Homo sapiens MROH1 (Maestro heat-like repeat-containing protein family member 1) (entries 1 to 182 of 365)

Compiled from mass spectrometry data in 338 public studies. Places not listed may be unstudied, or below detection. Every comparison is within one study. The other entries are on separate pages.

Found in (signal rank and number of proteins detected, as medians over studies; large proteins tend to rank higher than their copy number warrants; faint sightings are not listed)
JJN-3 cells  rank 530 of 8400 (1 study)
soleus muscle  rank 1000 of 5800 (1 study)
organotypic epidermis  rank 1100 of 6700 (1 study)
CA1 region of hippocampus  rank 1000 of 5300 (1 study)
RCC4 cells  rank 1200 of 6300 (1 study)
NCI-H660 cells  rank 1700 of 9500 (1 study)
perirhinal cortex  rank 1300 of 4900 (1 study)
valve interstitial cells  rank 1600 of 7600 (1 study)
OCI-Ly1 cells  rank 1700 of 7900 (1 study)
sperm  rank 1400 of 4500 (6 studies, 370 to 3000)
NCI-H929 cells  rank 2100 of 8500 (1 study)
kidney tubular epithelial cells  rank 2200 of 9200 (1 study)
prefrontal cortex  rank 2100 of 8500 (1 study)
renal proximal tubular epithelial cells (Homo sapiens with BK polyomavirus)  rank 2000 of 7500 (1 study)
renal proximal tubular epithelial cells  rank 2100 of 7500 (1 study)
UPMM2 cells  rank 1300 of 3000 (1 study)
urothelial cells  rank 2100 of 7500 (1 study)
melanoma  rank 2100 of 7300 (1 study)
urothelial cells (Homo sapiens with BK polyomavirus)  rank 2200 of 7500 (1 study)
A-498 cells  rank 2200 of 7400 (1 study)
kidney  rank 1600 of 3900 (1 study)
premotor cortex  rank 1600 of 3700 (1 study)
Tig120 fibroblasts  rank 1600 of 3500 (1 study)
MCF7-TR cells  rank 1500 of 3100 (1 study)
synovial membrane  rank 2300 of 7000 (1 study)
iPSC-derived macrophages  rank 2000 of 5300 (3 studies, 2000 to 3300)
white matter  rank 2000 of 5200 (2 studies, 1700 to 2400)
pancreatic islets  rank 2100 of 5800 (2 studies, 1600 to 2700)
monocyte-derived macrophages  rank 2200 of 5800 (5 studies, 1900 to 4600)
cervical squamous cell carcinoma cells  rank 2300 of 6300 (1 study)
esophagus  rank 2300 of 6000 (1 study)
hepatocyte-like cells  rank 1700 of 3300 (1 study)
entorhinal cortex  rank 2000 of 4800 (1 study)
blood outgrowth endothelial cells  rank 2700 of 8300 (1 study)
skin organoid epidermis  rank 2500 of 7100 (1 study)
patient-derived tumoroids  rank 2400 of 6600 (1 study)
low-grade serous ovarian cancer cells  rank 1700 of 3400 (1 study)
pancreatic neuroendocrine neoplasm  rank 2500 of 7000 (1 study)
BT-549 cells  rank 2500 of 7000 (1 study)
WaGa cells (Homo sapiens with Merkel cell polyomavirus)  rank 2000 of 4200 (1 study)
foreskin fibroblasts  rank 2600 of 7200 (1 study)
temporal cortex  rank 2100 of 4800 (2 studies)
adrenal gland  rank 2500 of 6900 (2 studies, 2200 to 2900)
kidney endothelial cells  rank 2900 of 8500 (1 study)
ARPE-19 cells  rank 2800 of 8300 (1 study)
colon  rank 2300 of 5600 (2 studies, 2000 to 2600)
thyroid  rank 1500 of 2200 (1 study)
PC-3 cells  rank 2700 of 7200 (6 studies, 1900 to 3100)
umbilical vein endothelial cells  rank 2500 of 5900 (2 studies, 870 to 4000)
lung endothelial cells  rank 2900 of 8500 (1 study)
blood neutrophils  rank 2000 of 4000 (7 studies, 410 to 2400)
thyroid gland  rank 2100 of 4100 (2 studies, 1800 to 2300)
iPSC-derived microglia  rank 2300 of 5000 (2 studies, 2100 to 2500)
liver sinusoidal endothelial cells  rank 2700 of 6800 (1 study)
MM.1S cells  rank 2700 of 7000 (3 studies, 2200 to 3300)
lung  rank 3200 of 9800 (2 studies, 2700 to 3700)
placenta barrier model  rank 2800 of 7000 (1 study)
cultured adipocytes  rank 2600 of 6000 (1 study)
iPSC-derived astrocytes  rank 2800 of 6900 (2 studies, 1500 to 4000)
cerebral cortex  rank 2500 of 5500 (3 studies, 2000 to 2700)
SK-BR-3 cells  rank 2500 of 5600 (1 study)
HCCLM3 cells  rank 2600 of 5800 (1 study)
blood platelets  rank 2000 of 3700 (2 studies, 1900 to 2200)
liver endothelial cells  rank 3100 of 8400 (1 study)
frontal cortex  rank 2400 of 5100 (2 studies, 1600 to 3200)
hippocampus  rank 2400 of 4800 (3 studies, 750 to 2900)
exocrine pancreas  rank 2600 of 5800 (2 studies)
iPSC-derived neurons  rank 3100 of 8100 (3 studies, 1800 to 4800)
THP-1 cells  rank 2500 of 5200 (4 studies, 2100 to 3900)
temporal lobe  rank 2200 of 3800 (1 study)
hepatic progenitor cells  rank 2000 of 3400 (1 study)
HUVEC  rank 3300 of 8500 (3 studies, 2900 to 3900)
aortic endothelial cells  rank 3300 of 8600 (1 study)
intestine  rank 1800 of 2600 (1 study)
lentoid bodies  rank 3300 of 8700 (1 study)
hepatic stellate cells  rank 2800 of 6400 (1 study)
VCaP cells  rank 3000 of 7100 (1 study)
Purkinje cells  rank 2100 of 3400 (1 study)
NCI-H1568 cells  rank 3000 of 7200 (1 study)
cardiac endothelial cells  rank 3300 of 8400 (1 study)
endothelial colony forming cells  rank 3300 of 8300 (1 study)
22Rv1 cells  rank 2900 of 6700 (3 studies, 2500 to 3100)
exocrine pancreas parenchyma  rank 2800 of 5900 (1 study)
brain endothelial cells  rank 3300 of 8500 (1 study)
endometrium  rank 2300 of 4000 (1 study)
mature monocyte-derived dendritic cells (Homo sapiens with human herpesvirus 1)  rank 2200 of 3800 (1 study)
skin  rank 2600 of 5200 (3 studies, 1800 to 3400)
UPMM3 cells  rank 2100 of 3200 (1 study)
MDA-MB-231 cells  rank 2900 of 6400 (13 studies, middle half 2300 to 3500)
iPSC-derived cortical neurons  rank 2500 of 4600 (1 study)
substantia nigra  rank 2600 of 5000 (2 studies, 2400 to 2800)
pancreatic tumor  rank 3300 of 8200 (2 studies, 3300 to 3400)
retinal pigment epithelium  rank 3100 of 7100 (1 study)
neutrophils  rank 2600 of 5000 (1 study)
dermal microvascular endothelial cells  rank 3000 of 6500 (1 study)
THP-1 macrophages (Homo sapiens with Vaccinia virus)  rank 3200 of 7200 (1 study)
prostate tumor orthograft (Homo sapiens with Mus musculus)  rank 2000 of 3000 (1 study)
bone marrow stromal stem cells  rank 2300 of 3700 (1 study)
LS180 cells  rank 3900 of 11000 (1 study)
parietal cortex  rank 2300 of 3700 (1 study)
high-grade glioma  rank 2500 of 4600 (1 study)
breast tumor  rank 2600 of 4600 (3 studies, 2400 to 2800)
lung microvascular endothelial cells  rank 2600 of 4600 (1 study)
medulloblastoma  rank 3400 of 8200 (1 study)
LS174T cells  rank 2600 of 4700 (2 studies, 2200 to 3000)
AsPC-1 cells  rank 2600 of 4600 (2 studies, 1500 to 3600)
medulloblastoma tumor  rank 3500 of 8300 (1 study)
skin fibroblasts  rank 2900 of 5700 (3 studies, 1600 to 3700)
ovarian tumor  rank 3300 of 7300 (3 studies, 2800 to 3600)
KBM-7 cells  rank 3400 of 7500 (1 study)
SaOS-2 cells  rank 3200 of 7000 (1 study)
brainstem  rank 2500 of 4000 (1 study)
pancreatic stroma  rank 2900 of 5300 (1 study)
bronchoalveolar lavage fluid  rank 2600 of 4600 (1 study)
MOLM-13 cells  rank 3400 of 7600 (2 studies, 2900 to 3900)
KURAMOCHI cells  rank 2800 of 5100 (1 study)
mature monocyte-derived dendritic cells (Homo sapiens with human herpesvirus 2)  rank 2400 of 3800 (1 study)
brain  rank 2800 of 4900 (4 studies, 2500 to 2900)
kidney cortex  rank 3100 of 6200 (1 study)
synovial fibroblasts  rank 3100 of 6000 (1 study)
mature monocyte-derived dendritic cells  rank 2500 of 3800 (1 study)
dermal fibroblasts  rank 2900 of 5300 (6 studies, 1300 to 4200)
monocyte-derived mature dendritic cells  rank 2500 of 3900 (1 study)
cerebellum  rank 2500 of 3900 (1 study)
MCF7 and T47D cells  rank 3500 of 7400 (1 study)
endothelial cells  rank 2700 of 4300 (1 study)
Kasumi-1 cells  rank 3100 of 5900 (1 study)
monocyte-derived mature dendritic cells (Homo sapiens with Human alphaherpesvirus 1)  rank 2600 of 3900 (1 study)
colon organoids  rank 3000 of 5400 (2 studies, 1100 to 4900)
stratum corneum  rank 2400 of 3500 (1 study)
limbal epithelial stem cells  rank 2600 of 4100 (1 study)
pancreas  rank 3300 of 6300 (2 studies, 2900 to 3600)
peripheral blood leukemia cells  rank 3100 of 5600 (2 studies)
Huh7 cells  rank 4200 of 10000 (2 studies, 2200 to 6200)
lung tumor  rank 3400 of 6800 (2 studies, 2900 to 3900)
gingival fibroblasts (Homo sapiens with Human alphaherpesvirus 1)  rank 3000 of 5200 (1 study)
intestinal organoid monolayers (Homo sapiens with microbial community)  rank 3300 of 6300 (1 study)
HPAC cells  rank 3300 of 6100 (1 study)
ovarian carcinoma  rank 2800 of 4400 (1 study)
macrophages  rank 2600 of 3900 (1 study)
colon goblet cells  rank 3400 of 6800 (1 study)
THP-1 macrophages  rank 3100 of 5500 (3 studies, 1100 to 3500)
Merkel cell carcinoma xenograft tumor (Homo sapiens with Mus musculus)  rank 4400 of 11000 (1 study)
MKL-1 cells (Homo sapiens with Merkel cell polyomavirus)  rank 2600 of 3900 (1 study)
monocyte-derived mature dendritic cells (Homo sapiens with Human alphaherpesvirus 2)  rank 2600 of 3900 (1 study)
Mono-Mac-6 cells  rank 3300 of 6000 (1 study)
kidney tubulointerstitium  rank 3500 of 6800 (1 study)
naive T cells  rank 3100 of 5400 (1 study)
T47D cells  rank 3400 of 6200 (2 studies, 3300 to 3500)
bone marrow mesenchymal stromal cells  rank 3300 of 5800 (1 study)
HFFF-TERT fibroblasts (Homo sapiens with Human betaherpesvirus 5)  rank 3800 of 7800 (1 study)
SW1463 cells  rank 4000 of 8600 (1 study)
BT-474 cells  rank 3400 of 6100 (3 studies, 2000 to 4000)
liver spheroids  rank 3300 of 5900 (1 study)
OCI-AML5 cells  rank 3300 of 5900 (1 study)
mesangial cells  rank 3600 of 6800 (1 study)
prostate cancer organoids  rank 3700 of 7100 (1 study)
D283 Med cells  rank 4300 of 9600 (1 study)
microglia  rank 3700 of 7200 (1 study)
colorectal tumor  rank 3900 of 8000 (2 studies, 3700 to 4100)
T24 cells  rank 3900 of 7700 (2 studies, 2800 to 4900)
KG-1 cells  rank 3400 of 6000 (1 study)
nasal epithelium ALI culture  rank 2900 of 4300 (1 study)
MV4-11 cells  rank 3700 of 7000 (4 studies, 3200 to 4400)
nasal epithelium ALI culture (Homo sapiens with Severe acute respiratory syndrome coronavirus 2)  rank 2900 of 4300 (1 study)
pleura  rank 3300 of 5500 (1 study)
intestinal epithelial cell monolayers  rank 3300 of 5500 (1 study)
HFFF2 cells  rank 3700 of 6700 (1 study)
dentate gyrus  rank 3100 of 4900 (1 study)
vertebra bone marrow  rank 3300 of 5400 (1 study)
CaOV3 cells  rank 3200 of 5000 (1 study)
ML-2 cells  rank 3400 of 5800 (1 study)
PLB-985 cells  rank 3500 of 5900 (1 study)
head and neck squamous cell carcinoma tumor  rank 4400 of 9200 (1 study)
IMR-90 cells  rank 3900 of 7500 (1 study)
MDA-MB-231-LM2 cells  rank 3400 of 5600 (1 study)
HepG2 cells  rank 4100 of 8100 (2 studies, 1700 to 6600)
enteroids  rank 3700 of 6300 (1 study)
jejunal mucosa  rank 3700 of 6400 (1 study)
cardiac organoids  rank 3700 of 6600 (1 study)
MCF-7 cells  rank 4100 of 7600 (12 studies, middle half 3200 to 5100)
glioblastoma  rank 4200 of 8300 (2 studies, 3700 to 4800)